== Putative squid (A0A6B0V8R0) in Ixodes ricinus ==

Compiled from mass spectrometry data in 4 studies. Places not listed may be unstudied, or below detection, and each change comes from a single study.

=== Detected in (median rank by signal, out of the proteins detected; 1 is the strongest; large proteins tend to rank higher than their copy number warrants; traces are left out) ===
* midgut | #82 of 800 (3 studies, 49 to 87)
* eggs | #54 of 210 (1 study)

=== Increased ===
* 4 days after detachment vs unfed — midgut of adult female Ixodes ricinus ticks — 1.6× (n=3)